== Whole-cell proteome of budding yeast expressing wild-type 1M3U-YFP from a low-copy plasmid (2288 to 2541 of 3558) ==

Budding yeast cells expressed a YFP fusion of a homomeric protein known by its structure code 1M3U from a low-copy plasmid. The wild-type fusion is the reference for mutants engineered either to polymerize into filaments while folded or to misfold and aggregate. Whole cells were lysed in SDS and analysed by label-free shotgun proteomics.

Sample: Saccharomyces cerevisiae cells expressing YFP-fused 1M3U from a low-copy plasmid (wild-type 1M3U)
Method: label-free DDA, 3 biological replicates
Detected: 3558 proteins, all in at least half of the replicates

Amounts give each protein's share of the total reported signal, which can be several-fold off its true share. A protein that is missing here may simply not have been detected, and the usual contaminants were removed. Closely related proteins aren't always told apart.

ANR2 (Uncharacterized protein ANR2): 42 ppm; YPL067C (Uncharacterized protein YPL067C): 42 ppm; DIA4 (Serine--tRNA ligase, mitochondrial): 42 ppm; IRC21 (Increased recombination centers protein 21): 42 ppm; YGR250C (Uncharacterized RNA-binding protein YGR250C): 42 ppm; ARC19 (Actin-related protein 2/3 complex subunit 4): 42 ppm; FMP46 (Putative redox protein FMP46, mitochondrial): 42 ppm; MRC1 (Mediator of replication checkpoint protein 1): 42 ppm; ALR1 (Magnesium transporter ALR1): 42 ppm; NGG1 (SAGA complex subunit NGG1): 42 ppm; PEX5 (Peroxisomal targeting signal receptor): 42 ppm; CKB2 (Casein kinase II subunit beta'): 42 ppm; IRA2 (Inhibitory regulator protein IRA2): 42 ppm; RKM4 (Ribosomal lysine N-methyltransferase 4): 42 ppm; PRP21 (Pre-mRNA-splicing factor PRP21): 42 ppm; MIX23 (Mitochondrial intermembrane space cysteine motif-containing protein MIX23): 42 ppm; MNL2 (Putative endoplasmic reticulum mannosidase MNL2): 42 ppm; DUO1 (DASH complex subunit DUO1): 42 ppm; DNF2 (Phospholipid-transporting ATPase DNF2): 42 ppm; YER034W (Uncharacterized protein YER034W): 42 ppm; RNQ1 ([PIN+] prion protein RNQ1): 42 ppm; SKG6 (Protein SKG6): 42 ppm; CHS3 (Chitin synthase 3): 42 ppm; SMD3 (Small nuclear ribonucleoprotein Sm D3): 41 ppm; ERG29 (Ergosterol biosynthesis protein 29): 41 ppm.
AGP1 (General amino acid permease AGP1): 41 ppm; SMD2 (Small nuclear ribonucleoprotein Sm D2): 41 ppm; TSR2 (Pre-rRNA-processing protein TSR2): 41 ppm; VPS28 (Vacuolar protein sorting-associated protein 28): 41 ppm; SPE4 (Spermine synthase SPE4): 41 ppm; APT2 (Adenine phosphoribosyltransferase 2): 41 ppm; RHO2 (GTP-binding protein RHO2): 41 ppm; GDE1 (Glycerophosphocholine phosphodiesterase GDE1): 41 ppm; HLJ1 (Protein HLJ1): 41 ppm; SAM37 (Sorting assembly machinery 37 kDa subunit): 41 ppm; SOL4 (6-phosphogluconolactonase 4): 41 ppm; SGN1 (RNA-binding protein SGN1): 41 ppm; VMA3 (V-type proton ATPase subunit c): 41 ppm; EXO70 (Exocyst complex component EXO70): 41 ppm; DPH1 (2-(3-amino-3-carboxypropyl)histidine synthase subunit 1): 41 ppm; QCR10 (Cytochrome b-c1 complex subunit 10, mitochondrial): 41 ppm; FAD1 (Flavin adenine dinucleotide synthase): 41 ppm; ERV1 (Mitochondrial FAD-linked sulfhydryl oxidase ERV1): 41 ppm; TAF4 (Transcription initiation factor TFIID subunit 4): 41 ppm; PDR18 (ABC transporter ATP-binding protein/permease PDR18): 40 ppm; HBN1 (Putative nitroreductase HBN1): 40 ppm; IMG2 (Large ribosomal subunit protein mL49): 40 ppm; LDB19 (Protein LDB19): 40 ppm; POM34 (Nucleoporin POM34): 40 ppm; PHO5 (Repressible acid phosphatase): 40 ppm.
RER2 (Dehydrodolichyl diphosphate synthase complex subunit RER2): 40 ppm; TFB2 (General transcription and DNA repair factor IIH subunit TFB2): 40 ppm; TKL2 (Transketolase 2): 40 ppm; PRP40 (Pre-mRNA-processing protein PRP40): 40 ppm; HUL5 (E3 ubiquitin-protein ligase HUL5): 40 ppm; TRS23 (Trafficking protein particle complex subunit 23): 40 ppm; RPC31 (DNA-directed RNA polymerase III subunit RPC7): 40 ppm; ERJ5 (ER-localized J domain-containing protein 5): 40 ppm; PPM2 (tRNA wybutosine-synthesizing protein 4): 40 ppm; SET2 (Histone-lysine N-methyltransferase, H3 lysine-36 specific): 40 ppm; SNC1 (Synaptobrevin homolog 1): 40 ppm; DBF2 (Cell cycle protein kinase DBF2): 40 ppm; PEX11 (Peroxisomal membrane protein PMP27): 39 ppm; GEP4 (Phosphatidylglycerophosphatase GEP4, mitochondrial): 39 ppm; SDH5 (Succinate dehydrogenase assembly factor 2, mitochondrial): 39 ppm; PSK2 (Serine/threonine-protein kinase PSK2): 39 ppm; SMM1 (tRNA-dihydrouridine(20) synthase [NAD(P)+]): 39 ppm; SGV1 (Serine/threonine-protein kinase BUR1): 39 ppm; GLE2 (mRNA export factor GLE2): 39 ppm; GCY1 (Glycerol 2-dehydrogenase (NADP(+))): 39 ppm; ISU2 (Iron sulfur cluster assembly protein 2, mitochondrial): 39 ppm; GIR2 (Protein GIR2): 39 ppm; SEC11 (Signal peptidase complex catalytic subunit SEC11): 39 ppm; CAF40 (Protein CAF40): 39 ppm; PET191 (Mitochondrial protein PET191): 39 ppm.
NAT3 (N-terminal acetyltransferase B complex catalytic subunit NAT3): 39 ppm; CDC25 (Cell division control protein 25): 39 ppm; SKY1 (Serine/threonine-protein kinase SKY1): 39 ppm; NOP15 (Ribosome biogenesis protein 15): 39 ppm; TFC7 (Transcription factor tau 55 kDa subunit): 39 ppm; BUR2 (Protein BUR2): 39 ppm; NAB2 (Nuclear polyadenylated RNA-binding protein NAB2): 39 ppm; IMG1 (Large ribosomal subunit protein bL19m): 39 ppm; YML096W (Asparagine synthetase domain-containing protein YML096W): 39 ppm; RPS31 (Ubiquitin-ribosomal protein eS31 fusion protein): 39 ppm; SBH1 (Protein transport protein SBH1): 39 ppm; CLA4 (Serine/threonine-protein kinase CLA4): 39 ppm; BUD14 (Bud site selection protein 14): 39 ppm; PEX30 (Peroxisomal membrane protein PEX30): 38 ppm; SWP1 (Dolichyl-diphosphooligosaccharide--protein glycosyltransferase subunit SWP1): 38 ppm; PRP19 (Pre-mRNA-processing factor 19): 38 ppm; SCW10 (Probable family 17 glucosidase SCW10): 38 ppm; TRP1 (N-(5'-phosphoribosyl)anthranilate isomerase): 38 ppm; STE5 (Protein STE5): 38 ppm; TRM2 (tRNA (uracil(54)-C(5))-methyltransferase): 38 ppm; YHR138C (Uncharacterized protein YHR138C): 38 ppm; MRPL25 (Large ribosomal subunit protein mL59): 38 ppm; GCR2 (Glycolytic genes transcriptional activator GCR2): 38 ppm; YDR248C (Probable gluconokinase): 38 ppm; YOR238W (Uncharacterized protein YOR238W): 38 ppm.
CYK3 (Cytokinesis protein 3): 38 ppm; TAH18 (NADPH-dependent diflavin oxidoreductase 1): 38 ppm; ORC1 (Origin recognition complex subunit 1): 38 ppm; RER1 (Protein RER1): 38 ppm; GID8 (GID complex subunit 8): 38 ppm; RRP17 (Ribosomal RNA-processing protein 17): 38 ppm; IES5 (Ino eighty subunit 5): 38 ppm; ECM10 (Heat shock protein SSC3, mitochondrial): 38 ppm; SPP382 (Pre-mRNA-splicing factor SPP382): 38 ppm; NBP35 (Cytosolic Fe-S cluster assembly factor NBP35): 38 ppm; EGO2 (Protein EGO2): 38 ppm; ELP6 (Elongator complex protein 6): 38 ppm; AST2 (Protein AST2): 38 ppm; YGL140C (Uncharacterized membrane protein YGL140C): 38 ppm; KRE9 (Cell wall synthesis protein KRE9): 38 ppm; MRP7 (Large ribosomal subunit protein bL27m): 38 ppm; ERG4 (Delta(24(24(1)))-sterol reductase ERG4): 38 ppm; KIN3 (Serine/threonine-protein kinase KIN3): 37 ppm; FTR1 (Plasma membrane iron permease): 37 ppm; CDC8 (Thymidylate kinase): 37 ppm; MPE1 (Protein MPE1): 37 ppm; SEC39 (Protein transport protein SEC39): 37 ppm; RPL24B (Large ribosomal subunit protein eL24B): 37 ppm; FRQ1 (Calcium-binding protein NCS-1): 37 ppm; HDA1 (Histone deacetylase HDA1): 37 ppm.
YCR102C (Uncharacterized protein YCR102C): 37 ppm; FYV7 (rRNA-processing protein FYV7): 37 ppm; RPC11 (DNA-directed RNA polymerase III subunit RPC10): 37 ppm; PEP8 (Carboxypeptidase Y-deficient protein 8): 37 ppm; YKL069W (Free methionine-R-sulfoxide reductase): 37 ppm; STF1 (F(1)-ATPase inhibitor STF1, mitochondrial): 37 ppm; GPM3 (Phosphoglycerate mutase 3): 37 ppm; DHR2 (Probable ATP-dependent RNA helicase DHR2): 37 ppm; ESF2 (Pre-rRNA-processing protein ESF2): 37 ppm; YKL100C (Probable intramembrane protease YKL100C): 37 ppm; BIK1 (Nuclear fusion protein BIK1): 37 ppm; SHQ1 (Protein SHQ1): 37 ppm; GRS2 (Glycine--tRNA ligase 2): 37 ppm; VMA9 (V-type proton ATPase subunit e): 37 ppm; SCO2 (Protein SCO2, mitochondrial): 37 ppm; SLF1 (Protein SLF1): 37 ppm; MUK1 (Protein MUK1): 37 ppm; NOP8 (60S ribosome subunit biogenesis protein NOP8): 37 ppm; FKH1 (Fork head protein homolog 1): 37 ppm; BUD22 (Bud site selection protein 22): 37 ppm; FKH2 (Fork head protein homolog 2): 37 ppm; CYT1 (Cytochrome c1, heme protein, mitochondrial): 37 ppm; RSM25 (Small ribosomal subunit protein mS23): 37 ppm; YOR296W (Uncharacterized protein YOR296W): 36 ppm; VPS54 (Vacuolar protein sorting-associated protein 54): 36 ppm.
MRPL23 (Large ribosomal subunit protein uL13m): 36 ppm; UFE1 (Syntaxin UFE1): 36 ppm; CDS1 (Phosphatidate cytidylyltransferase): 36 ppm; SNF6 (Transcription regulatory protein SNF6): 36 ppm; YPT32 (GTP-binding protein YPT32/YPT11): 36 ppm; BNI4 (Protein BNI4): 36 ppm; PHO2 (Regulatory protein PHO2): 36 ppm; MET3 (Sulfate adenylyltransferase): 36 ppm; ARP6 (Actin-like protein ARP6): 36 ppm; ATG19 (Autophagy-related protein 19): 36 ppm; ANT1 (Peroxisomal adenine nucleotide transporter 1): 36 ppm; VBA4 (Vacuolar basic amino acid transporter 4): 36 ppm; HSH155 (U2 snRNP component HSH155): 36 ppm; STE12 (Protein STE12): 36 ppm; HSL7 (Protein arginine N-methyltransferase HSL7): 36 ppm; DUN1 (DNA damage response protein kinase DUN1): 36 ppm; BUD32 (EKC/KEOPS complex subunit BUD32): 36 ppm; SUS1 (SAGA complex subunit SUS1): 36 ppm; SPC34 (DASH complex subunit SPC34): 36 ppm; SFH1 (Chromatin structure-remodeling complex subunit SFH1): 36 ppm; TAF11 (Transcription initiation factor TFIID subunit 11): 36 ppm; TRM7 (tRNA (cytidine(32)/guanosine(34)-2'-O)-methyltransferase): 36 ppm; BUL1 (Ubiquitin ligase-binding protein BUL1): 36 ppm; COA1 (Cytochrome c oxidase assembly factor 1): 36 ppm; TPK2 (cAMP-dependent protein kinase type 2): 35 ppm.
PXP1 (2-hydroxyacyl-CoA lyase): 35 ppm; TIM17 (Mitochondrial import inner membrane translocase subunit TIM17): 35 ppm; SSM4 (ERAD-associated E3 ubiquitin-protein ligase DOA10): 35 ppm; YCR016W (Uncharacterized protein YCR016W): 35 ppm; MRPL24 (Large ribosomal subunit protein bL28m): 35 ppm; TOM5 (Mitochondrial import receptor subunit TOM5): 35 ppm; VPS41 (Vacuolar protein sorting-associated protein 41): 35 ppm; YSC83 (UPF0744 protein YSC83): 35 ppm; SMC2 (Structural maintenance of chromosomes protein 2): 35 ppm; RIF1 (Telomere length regulator protein RIF1): 35 ppm; RSC30 (Chromatin structure-remodeling complex protein RSC30): 35 ppm; ARF3 (ADP-ribosylation factor 3): 35 ppm; MED8 (Mediator of RNA polymerase II transcription subunit 8): 35 ppm; ATP20 (ATP synthase subunit g, mitochondrial): 35 ppm; POL31 (DNA polymerase delta small subunit): 35 ppm; VSB1 (Vacuolar basic amino acid transporter VSB1): 35 ppm; MLH1 (DNA mismatch repair protein MLH1): 35 ppm; MTW1 (Kinetochore-associated protein MTW1): 35 ppm; CAK1 (Serine/threonine-protein kinase CAK1): 35 ppm; LAS17 (Proline-rich protein LAS17): 35 ppm; SQS1 (Protein SQS1): 35 ppm; EXP1 (ER export of PMA1 protein 1): 35 ppm; THI20 (Hydroxymethylpyrimidine/phosphomethylpyrimidine kinase THI20): 35 ppm; ERG25 (C-4 methylsterol oxidase ERG25): 35 ppm; TIM21 (Mitochondrial import inner membrane translocase subunit TIM21): 35 ppm.
ODC1 (Mitochondrial 2-oxodicarboxylate carrier 1): 35 ppm; STT3 (Dolichyl-diphosphooligosaccharide--protein glycosyltransferase subunit STT3): 35 ppm; BUD16 (Putative pyridoxal kinase BUD16): 35 ppm; MXR2 (Peptide methionine sulfoxide reductase 2): 35 ppm; SET3 (SET domain-containing protein 3): 34 ppm; MRP21 (Small ribosomal subunit protein bS21m): 34 ppm; MTR3 (Exosome complex component MTR3): 34 ppm; SDH8 (Succinate dehydrogenase assembly factor 4, mitochondrial): 34 ppm; KIN2 (Serine/threonine-protein kinase KIN2): 34 ppm; GTR2 (GTP-binding protein GTR2): 34 ppm; TRE1 (Uncharacterized protein TRE1): 34 ppm; NHP6B (Non-histone chromosomal protein 6B): 34 ppm; RGC1 (Regulator of the glycerol channel 1): 34 ppm; TPK1 (cAMP-dependent protein kinase type 1): 34 ppm; SHE4 (SWI5-dependent HO expression protein 4): 34 ppm; MRPL38 (Large ribosomal subunit protein uL14m): 34 ppm; SOK1 (Protein SOK1): 34 ppm; CAF4 (CCR4-associated factor 4): 34 ppm; NEO1 (Phospholipid-transporting ATPase NEO1): 34 ppm; DIC1 (Mitochondrial dicarboxylate transporter): 34 ppm; UBC6 (Ubiquitin-conjugating enzyme E2 6): 34 ppm; PDE2 (3',5'-cyclic-nucleotide phosphodiesterase 2): 34 ppm; RQT4 (RQC trigger complex subunit RQT4): 34 ppm; ECM38 (Glutathione hydrolase proenzyme): 34 ppm; TIM9 (Mitochondrial import inner membrane translocase subunit TIM9): 34 ppm.
MRPL51 (Large ribosomal subunit protein mL43): 34 ppm; IKI1 (Elongator complex protein 5): 34 ppm; HEH2 (Inner nuclear membrane protein HEH2): 34 ppm; MPS2 (Monopolar spindle protein 2): 34 ppm; PHO11 (Acid phosphatase PHO11): 34 ppm; HPC2 (Histone promoter control protein 2): 34 ppm; PPM1 (Leucine carboxyl methyltransferase 1): 34 ppm; MEF2 (Ribosome-releasing factor 2, mitochondrial): 34 ppm; MIC27 (MICOS complex subunit MIC27): 34 ppm; STF2 (ATPase-stabilizing factor 15 kDa protein): 34 ppm; SPC42 (Spindle pole body component SPC42): 34 ppm; NCE102 (Non-classical export protein 2): 34 ppm; OM14 (Mitochondrial outer membrane protein OM14): 34 ppm; SPC72 (Gamma tubulin complex adapter SPC72): 34 ppm; RSE1 (Pre-mRNA-splicing factor RSE1): 33 ppm; MOD5 (tRNA dimethylallyltransferase): 33 ppm; YBP1 (YAP1-binding protein 1): 33 ppm; TGL1 (Sterol esterase TGL1): 33 ppm; COQ11 (MIOREX complex component 2): 33 ppm; RAM1 (Protein farnesyltransferase subunit beta): 33 ppm; VPH2 (Vacuolar ATPase assembly integral membrane protein VPH2): 33 ppm; BUD2 (Inhibitory regulator protein BUD2/CLA2): 33 ppm; GYP7 (GTPase-activating protein GYP7): 33 ppm; BSP1 (F-actin capping regulator BSP1): 33 ppm; PHO4 (Phosphate system positive regulatory protein PHO4): 33 ppm.
TRS85 (Trafficking protein particle complex III-specific subunit 85): 33 ppm; MIC10 (MICOS complex subunit MIC10): 33 ppm; PTC1 (Protein phosphatase 2C homolog 1): 33 ppm; RSM26 (Small ribosomal subunit protein mS42): 33 ppm.